== Cont, Contactin, Drosophila melanogaster ==

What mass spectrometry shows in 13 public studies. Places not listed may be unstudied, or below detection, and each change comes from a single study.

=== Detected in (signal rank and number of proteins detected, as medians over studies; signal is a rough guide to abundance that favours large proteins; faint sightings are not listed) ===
trachea  rank 120 of 700 (1 study)
male accessory gland  rank 250 of 1500 (1 study)
head  rank 580 of 4600 (4 studies, 160 to 740)
testis  rank 890 of 5700 (1 study)
female reproductive tract  rank 530 of 1700 (1 study)
whole body  rank 1100 of 3100 (3 studies, 1100 to 1400)
larva  rank 1500 of 5100 (2 studies, 920 to 2100)
prepupa  rank 1800 of 6900 (1 study)
S2R+ cells  rank 2500 of 4200 (1 study)

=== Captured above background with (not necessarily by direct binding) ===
anti-GFP pull-downs from ovaries of transgenic Drosophila melanogaster flies; Staufen-GFP pull-down vs GFP alone: quantified only in Staufen (n=3)